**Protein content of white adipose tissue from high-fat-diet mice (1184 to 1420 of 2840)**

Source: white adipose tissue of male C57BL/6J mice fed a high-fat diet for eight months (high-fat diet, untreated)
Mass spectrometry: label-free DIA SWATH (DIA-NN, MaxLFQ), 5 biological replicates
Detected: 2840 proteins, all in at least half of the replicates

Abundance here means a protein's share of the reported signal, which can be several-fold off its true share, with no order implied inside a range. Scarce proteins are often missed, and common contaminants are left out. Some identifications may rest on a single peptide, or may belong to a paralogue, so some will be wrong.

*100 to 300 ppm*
{"gene": "Acox1", "description": "Peroxisomal acyl-coenzyme A oxidase 1"}
{"gene": "Ada", "description": "Adenosine deaminase"}
{"gene": "Aimp1", "description": "Aminoacyl tRNA synthase complex-interacting multifunctional protein 1"}
{"gene": "Cd68", "description": "Macrosialin"}
{"gene": "Chdh", "description": "Choline dehydrogenase, mitochondrial"}
{"gene": "Erlin2", "description": "Erlin-2"}
{"gene": "Guk1", "description": "Guanylate kinase"}
{"gene": "Mpst", "description": "3-mercaptopyruvate sulfurtransferase"}
{"gene": "Nsfl1c", "description": "NSFL1 cofactor p47"}
{"gene": "Pgrmc2", "description": "Membrane-associated progesterone receptor component 2"}
{"gene": "Pnpo", "description": "Pyridoxine-5'-phosphate oxidase"}
{"gene": "Qki", "description": "KH domain-containing RNA-binding protein QKI"}
{"gene": "Rpl23a", "description": "Large ribosomal subunit protein uL23"}
{"gene": "Slc25a10", "description": "Mitochondrial dicarboxylate carrier"}
{"gene": "Steap4", "description": "Metalloreductase STEAP4"}
{"gene": "Strap", "description": "Serine-threonine kinase receptor-associated protein"}
{"gene": "Tnks1bp1", "description": "182 kDa tankyrase-1-binding protein"}
{"gene": "Ufc1", "description": "Ubiquitin-fold modifier-conjugating enzyme 1"}
{"gene": "Vps26a", "description": "Vacuolar protein sorting-associated protein 26A"}
{"gene": "Yars1", "description": "Tyrosine--tRNA ligase, cytoplasmic"}

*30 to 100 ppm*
{"gene": "Aars1", "name": "Alanine--tRNA ligase, cytoplasmic"}
{"gene": "Abi1", "name": "Abl interactor 1"}
{"gene": "Acad9", "name": "Complex I assembly factor ACAD9, mitochondrial"}
{"gene": "Acsm3", "name": "Acyl-coenzyme A synthetase ACSM3, mitochondrial"}
{"gene": "Aebp1", "name": "Adipocyte enhancer-binding protein 1"}
{"gene": "Ahsa1", "name": "Activator of 90 kDa heat shock protein ATPase homolog 1"}
{"gene": "Aip", "name": "AH receptor-interacting protein"}
{"gene": "Akt2", "name": "RAC-beta serine/threonine-protein kinase"}
{"gene": "Alad", "name": "Delta-aminolevulinic acid dehydratase"}
{"gene": "Aldh1a3", "name": "Retinaldehyde dehydrogenase 3"}
{"gene": "Aldh5a1", "name": "Succinate-semialdehyde dehydrogenase, mitochondrial"}
{"gene": "Anp32e", "name": "Acidic leucine-rich nuclear phosphoprotein 32 family member E"}
{"gene": "Ap2a2", "name": "AP-2 complex subunit alpha-2"}
{"gene": "Apoc3", "name": "Apolipoprotein C-III"}
{"gene": "Arf4", "name": "ADP-ribosylation factor 4"}
{"gene": "Arhgap1", "name": "Rho GTPase-activating protein 1"}
{"gene": "Arpc1a", "name": "Actin-related protein 2/3 complex subunit 1A"}
{"gene": "Atp2a1", "name": "Sarcoplasmic/endoplasmic reticulum calcium ATPase 1"}
{"gene": "Atp6v1f", "name": "V-type proton ATPase subunit F"}
{"gene": "Bckdhb", "name": "2-oxoisovalerate dehydrogenase subunit beta, mitochondrial"}
{"gene": "Bub3", "name": "Mitotic checkpoint protein BUB3"}
{"gene": "C1qa", "name": "Complement C1q subcomponent subunit A"}
{"gene": "C9", "name": "Complement component C9"}
{"gene": "Cd47", "name": "Leukocyte surface antigen CD47"}
{"gene": "Cd81", "name": "CD81 antigen"}
{"gene": "Cdc37", "name": "Hsp90 co-chaperone Cdc37"}
{"gene": "Cdc42ep1", "name": "Cdc42 effector protein 1"}
{"gene": "Cdv3", "name": "Protein CDV3"}
{"gene": "Chchd2", "name": "Coiled-coil-helix-coiled-coil-helix domain-containing protein 2"}
{"gene": "Chmp3", "name": "Charged multivesicular body protein 3"}
{"gene": "Clpx", "name": "ATP-dependent clpX-like chaperone, mitochondrial"}
{"gene": "Commd3", "name": "COMM domain-containing protein 3"}
{"gene": "Cope", "name": "Coatomer subunit epsilon"}
{"gene": "Cox6a1", "name": "Cytochrome c oxidase subunit 6A1, mitochondrial"}
{"gene": "Cpne1", "name": "Copine-1"}
{"gene": "Crkl", "name": "Crk-like protein"}
{"gene": "Ctbs", "name": "Di-N-acetylchitobiase"}
{"gene": "Ctsh", "name": "Pro-cathepsin H"}
{"gene": "Dbnl", "name": "Drebrin-like protein"}
{"gene": "Dctn4", "name": "Dynactin subunit 4"}
{"gene": "Dcxr", "name": "L-xylulose reductase"}
{"gene": "Ddah1", "name": "N(G),N(G)-dimethylarginine dimethylaminohydrolase 1"}
{"gene": "Ddx21", "name": "Nucleolar RNA helicase 2"}
{"gene": "Ddx3x", "name": "ATP-dependent RNA helicase DDX3X"}
{"gene": "Dhrs7b", "name": "Dehydrogenase/reductase SDR family member 7B"}
{"gene": "Dhx9", "name": "ATP-dependent RNA helicase A"}
{"gene": "Dnajb11", "name": "DnaJ homolog subfamily B member 11"}
{"gene": "Dnajc8", "name": "DnaJ homolog subfamily C member 8"}
{"gene": "Dnm1l", "name": "Dynamin-1-like protein"}
{"gene": "Dpep1", "name": "Dipeptidase 1"}
{"gene": "Dsp", "name": "Desmoplakin"}
{"gene": "Dtymk", "name": "Thymidylate kinase"}
{"gene": "Dync1i2", "name": "Cytoplasmic dynein 1 intermediate chain 2"}
{"gene": "Dync1li2", "name": "Cytoplasmic dynein 1 light intermediate chain 2"}
{"gene": "Dynll2", "name": "Dynein light chain 2, cytoplasmic"}
{"gene": "Ecm1", "name": "Extracellular matrix protein 1"}
{"gene": "Eepd1", "name": "Endonuclease/exonuclease/phosphatase family domain-containing protein 1"}
{"gene": "Eif2s2", "name": "Eukaryotic translation initiation factor 2 subunit 2"}
{"gene": "Eif3a", "name": "Eukaryotic translation initiation factor 3 subunit A"}
{"gene": "Eloc", "name": "Elongin-C"}
{"gene": "Emc7", "name": "Endoplasmic reticulum membrane protein complex subunit 7"}
{"gene": "Ephx1", "name": "Epoxide hydrolase 1"}
{"gene": "Fam177a1", "name": "Protein FAM177A1"}
{"gene": "Fbln1", "name": "Fibulin-1"}
{"gene": "Fbp1", "name": "Fructose-1,6-bisphosphatase 1"}
{"gene": "Fdxr", "name": "NADPH:adrenodoxin oxidoreductase, mitochondrial"}
{"gene": "Fech", "name": "Ferrochelatase, mitochondrial"}
{"gene": "Fgf1", "name": "Fibroblast growth factor 1"}
{"gene": "Flnc", "name": "Filamin-C"}
{"gene": "Flot1", "name": "Flotillin-1"}
{"gene": "Fmo1", "name": "Flavin-containing monooxygenase 1"}
{"gene": "Fth1", "name": "Ferritin heavy chain"}
{"gene": "Gale", "name": "UDP-glucose 4-epimerase"}
{"gene": "Gm2a", "name": "Ganglioside GM2 activator"}
{"gene": "Gm5571", "name": ""}
{"gene": "Gnas", "name": ""}
{"gene": "H1-1", "name": "Histone H1.1"}
{"gene": "H2-Q10", "name": "H-2 class I histocompatibility antigen, Q10 alpha chain"}
{"gene": "Haao", "name": "3-hydroxyanthranilate 3,4-dioxygenase"}
{"gene": "Hal", "name": "Histidine ammonia-lyase"}
{"gene": "Hars1", "name": "Histidine--tRNA ligase, cytoplasmic"}
{"gene": "Hnrnpdl", "name": "Heterogeneous nuclear ribonucleoprotein D-like"}
{"gene": "Hnrnph1", "name": "Heterogeneous nuclear ribonucleoprotein H"}
{"gene": "Hnrnph2", "name": "Heterogeneous nuclear ribonucleoprotein H2"}
{"gene": "Hnrnpul2", "name": "Heterogeneous nuclear ribonucleoprotein U-like protein 2"}
{"gene": "Hp1bp3", "name": "Heterochromatin protein 1-binding protein 3"}
{"gene": "Isca2", "name": "Iron-sulfur cluster assembly 2 homolog, mitochondrial"}
{"gene": "Itga6", "name": "Integrin alpha-6"}
{"gene": "Itga7", "name": "Integrin alpha-7"}
{"gene": "Itih1", "name": "Inter-alpha-trypsin inhibitor heavy chain H1"}
{"gene": "Itsn1", "name": "Intersectin-1"}
{"gene": "Jcad", "name": "Junctional cadherin 5-associated protein"}
{"gene": "Kif5b", "name": "Kinesin-1 heavy chain"}
{"gene": "L3hypdh", "name": "Trans-L-3-hydroxyproline dehydratase"}
{"gene": "Lamtor3", "name": "Ragulator complex protein LAMTOR3"}
{"gene": "Lamtor4", "name": "Ragulator complex protein LAMTOR4"}
{"gene": "Lats2", "name": "Serine/threonine-protein kinase LATS2"}
{"gene": "Lgmn", "name": "Legumain"}
{"gene": "Lima1", "name": "LIM domain and actin-binding protein 1"}
{"gene": "Lpin1", "name": "Phosphatidate phosphatase LPIN1"}
{"gene": "Lpl", "name": "Lipoprotein lipase"}
{"gene": "Lsm1", "name": "U6 snRNA-associated Sm-like protein LSm1"}
{"gene": "Lsm8", "name": "U6 snRNA-associated Sm-like protein LSm8"}
{"gene": "Lsp1", "name": "Lymphocyte-specific protein 1"}
{"gene": "Lta4h", "name": "Leukotriene A-4 hydrolase"}
{"gene": "Man2b1", "name": "Lysosomal alpha-mannosidase"}
{"gene": "Mapk1", "name": "Mitogen-activated protein kinase 1"}
{"gene": "Mapk15", "name": "Mitogen-activated protein kinase 15"}
{"gene": "Matr3", "name": "Matrin-3"}
{"gene": "Mcee", "name": "Methylmalonyl-CoA epimerase, mitochondrial"}
{"gene": "Msrb3", "name": "Methionine-R-sulfoxide reductase B3, mitochondrial"}
{"gene": "Mzb1", "name": "Marginal zone B- and B1-cell-specific protein"}
{"gene": "Nans", "name": "N-acetylneuraminate-9-phosphate synthase"}
{"gene": "Ndufa12", "name": "NADH dehydrogenase [ubiquinone] 1 alpha subcomplex subunit 12"}
{"gene": "Ndufb11", "name": "NADH dehydrogenase [ubiquinone] 1 beta subcomplex subunit 11, mitochondrial"}
{"gene": "Ndufb9", "name": "NADH dehydrogenase [ubiquinone] 1 beta subcomplex subunit 9"}
{"gene": "Nfkb1", "name": "Nuclear factor NF-kappa-B p105 subunit"}
{"gene": "Nfs1", "name": "Cysteine desulfurase"}
{"gene": "Npl", "name": "N-acetylneuraminate lyase"}
{"gene": "Nsf", "name": "Vesicle-fusing ATPase"}
{"gene": "Nudc", "name": "Nuclear migration protein nudC"}
{"gene": "Nudt3", "name": "Diphosphoinositol polyphosphate phosphohydrolase 1"}
{"gene": "Oplah", "name": "5-oxoprolinase"}
{"gene": "Orm2", "name": "Alpha-1-acid glycoprotein 2"}
{"gene": "Oxsm", "name": "3-oxoacyl-[acyl-carrier-protein] synthase, mitochondrial"}
{"gene": "Palld", "name": "Palladin"}
{"gene": "Parp3", "name": "Protein mono-ADP-ribosyltransferase PARP3"}
{"gene": "Pbdc1", "name": "Protein PBDC1"}
{"gene": "Pbld2", "name": "Phenazine biosynthesis-like domain-containing protein 2"}
{"gene": "Pfdn2", "name": "Prefoldin subunit 2"}
{"gene": "Pfn2", "name": "Profilin-2"}
{"gene": "Phpt1", "name": "14 kDa phosphohistidine phosphatase"}
{"gene": "Pin1", "name": "Peptidyl-prolyl cis-trans isomerase NIMA-interacting 1"}
{"gene": "Pld3", "name": "5'-3' exonuclease PLD3"}
{"gene": "Pld4", "name": "5'-3' exonuclease PLD4"}
{"gene": "Ppa2", "name": "Inorganic pyrophosphatase 2, mitochondrial"}
{"gene": "Ppih", "name": "Peptidyl-prolyl cis-trans isomerase H"}
{"gene": "Ppl", "name": "Periplakin"}
{"gene": "Ppp1r18", "name": "Phostensin"}
{"gene": "Ppp2ca", "name": "Serine/threonine-protein phosphatase 2A catalytic subunit alpha isoform"}
{"gene": "Ppp2r1b", "name": "Serine/threonine-protein phosphatase 2A 65 kDa regulatory subunit A beta isoform"}
{"gene": "Ppp2r2a", "name": "Serine/threonine-protein phosphatase 2A 55 kDa regulatory subunit B alpha isoform"}
{"gene": "Prx", "name": "Periaxin"}
{"gene": "Psmb10", "name": "Proteasome subunit beta type-10"}
{"gene": "Psmd13", "name": "26S proteasome non-ATPase regulatory subunit 13"}
{"gene": "Ptbp3", "name": "Polypyrimidine tract-binding protein 3"}
{"gene": "Pygl", "name": "Glycogen phosphorylase, liver form"}
{"gene": "Rab33b", "name": "Ras-related protein Rab-33B"}
{"gene": "Rab35", "name": "Ras-related protein Rab-35"}
{"gene": "Rab39a", "name": "Ras-related protein Rab-39A"}
{"gene": "Rab9a", "name": "Ras-related protein Rab-9A"}
{"gene": "Raly", "name": "RNA-binding protein Raly"}
{"gene": "Rbm47", "name": "RNA-binding protein 47"}
{"gene": "Rbp1", "name": "Retinol-binding protein 1"}
{"gene": "Rcn2", "name": "Reticulocalbin-2"}
{"gene": "Renbp", "name": "N-acylglucosamine 2-epimerase"}
{"gene": "Rexo2", "name": "Oligoribonuclease, mitochondrial"}
{"gene": "Rfk", "name": "Riboflavin kinase"}
{"gene": "Rmdn1", "name": "Regulator of microtubule dynamics protein 1"}
{"gene": "Rpia", "name": "Ribose-5-phosphate isomerase"}
{"gene": "Rpl18", "name": "Large ribosomal subunit protein eL18"}
{"gene": "Rpl18a", "name": "Large ribosomal subunit protein eL20"}
{"gene": "Rpl31", "name": "Large ribosomal subunit protein eL31"}
{"gene": "Rpl34", "name": "Large ribosomal subunit protein eL34"}
{"gene": "Rpl8", "name": "Large ribosomal subunit protein uL2"}
{"gene": "Rprd1b", "name": "Regulation of nuclear pre-mRNA domain-containing protein 1B"}
{"gene": "Rps24", "name": "Small ribosomal subunit protein eS24"}
{"gene": "Rps26", "name": "Small ribosomal subunit protein eS26"}
{"gene": "Rps6", "name": "Small ribosomal subunit protein eS6"}
{"gene": "S100a16", "name": "Protein S100-A16"}
{"gene": "Sarnp", "name": "SAP domain-containing ribonucleoprotein"}
{"gene": "Sec16a", "name": "Protein transport protein Sec16A"}
{"gene": "Sec22b", "name": "Vesicle-trafficking protein SEC22b"}
{"gene": "Selenbp2", "name": "Selenium-binding protein 2"}
{"gene": "Sephs2", "name": "Selenide, water dikinase 2"}
{"gene": "Septin10", "name": "Septin-10"}
{"gene": "Septin4", "name": "Septin-4"}
{"gene": "Serbp1", "name": "SERPINE1 mRNA-binding protein 1"}
{"gene": "Serpina6", "name": "Corticosteroid-binding globulin"}
{"gene": "Serpinf1", "name": "Pigment epithelium-derived factor"}
{"gene": "Sf1", "name": "Splicing factor 1"}
{"gene": "Shmt2", "name": "Serine hydroxymethyltransferase, mitochondrial"}
{"gene": "Slc25a11", "name": "Mitochondrial 2-oxoglutarate/malate carrier protein"}
{"gene": "Snrnp70", "name": "U1 small nuclear ribonucleoprotein 70 kDa"}
{"gene": "Snrpd1", "name": "Small nuclear ribonucleoprotein Sm D1"}
{"gene": "Snrpd2", "name": "Small nuclear ribonucleoprotein Sm D2"}
{"gene": "Srp9", "name": "Signal recognition particle 9 kDa protein"}
{"gene": "Srsf6", "name": "Serine/arginine-rich splicing factor 6"}
{"gene": "Ssb", "name": "Lupus La protein homolog"}
{"gene": "Sult1a1", "name": "Sulfotransferase 1A1"}
{"gene": "Suox", "name": "Sulfite oxidase, mitochondrial"}
{"gene": "Supt5h", "name": "Transcription elongation factor SPT5"}
{"gene": "Synpo2", "name": "Synaptopodin-2"}
{"gene": "Tbcc", "name": "Tubulin-specific chaperone C"}
{"gene": "Tjp1", "name": "Tight junction protein 1"}
{"gene": "Tkfc", "name": "Triokinase/FMN cyclase"}
{"gene": "Tmed9", "name": "Transmembrane emp24 domain-containing protein 9"}
{"gene": "Tmem205", "name": "Transmembrane protein 205"}
{"gene": "Tmpo", "name": ""}
{"gene": "Tns3", "name": "Tensin-3"}
{"gene": "Trim32", "name": "E3 ubiquitin-protein ligase TRIM32"}
{"gene": "Trmt112", "name": "Multifunctional methyltransferase subunit TRM112-like protein"}
{"gene": "Tst", "name": "Thiosulfate sulfurtransferase"}
{"gene": "Ttc38", "name": "Tetratricopeptide repeat protein 38"}
{"gene": "Twf2", "name": "Twinfilin-2"}
{"gene": "U2af1", "name": "Splicing factor U2AF 35 kDa subunit"}
{"gene": "Uap1", "name": "UDP-N-acetylhexosamine pyrophosphorylase"}
{"gene": "Ube2v1", "name": "Ubiquitin-conjugating enzyme E2 variant 1"}
{"gene": "Uchl3", "name": "Ubiquitin carboxyl-terminal hydrolase isozyme L3"}
{"gene": "Uchl5", "name": "Ubiquitin carboxyl-terminal hydrolase isozyme L5"}
{"gene": "Ufd1", "name": "Ubiquitin recognition factor in ER-associated degradation protein 1"}
{"gene": "Usp14", "name": "Ubiquitin carboxyl-terminal hydrolase 14"}
{"gene": "Vasp", "name": "Vasodilator-stimulated phosphoprotein"}
{"gene": "Vwa8", "name": "von Willebrand factor A domain-containing protein 8"}
{"gene": "Wdr77", "name": "Methylosome protein WDR77"}
{"gene": "Ywhah", "name": "14-3-3 protein eta"}
{"gene": "Zadh2", "name": ""}